== MPO – Myeloperoxidase, Sus scrofa [F1RRP1] ==

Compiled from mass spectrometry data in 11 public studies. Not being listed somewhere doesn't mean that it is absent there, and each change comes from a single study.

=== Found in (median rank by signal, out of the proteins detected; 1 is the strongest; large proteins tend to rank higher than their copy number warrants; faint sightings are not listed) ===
  ileal contents	rank 120 of 270 (1 study)
  airway leukocytes	rank 490 of 2400 (1 study)
  lung	rank 1300 of 6100 (1 study)
  sperm	rank 1000 of 1800 (1 study)
  heart	rank 1300 of 2400 (1 study)
  proximal colon	rank 1600 of 3500 (1 study)
  peripheral blood mononuclear cells	rank 1500 of 2800 (1 study)
  right atrium	rank 2600 of 5200 (1 study)
  liver	rank 2900 of 5600 (1 study)
  lung	rank 3000 of 4600 (1 study)
  left atrium	rank 3400 of 5200 (1 study)

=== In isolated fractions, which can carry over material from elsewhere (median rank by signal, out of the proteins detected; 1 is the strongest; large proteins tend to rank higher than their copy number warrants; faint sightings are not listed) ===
  seminal plasma, extracellular vesicles	rank 310 of 1800 (1 study)

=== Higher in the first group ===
  endpoint after lavage and harmful ventilation vs before injury, in lung biopsies of anaesthetised Yorkshire pigs: 2.8× (n=2)

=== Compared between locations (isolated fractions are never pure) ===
  jejunum vs proximal colon, in gastrointestinal mucus of adult pig: 1.4× lower (n=3)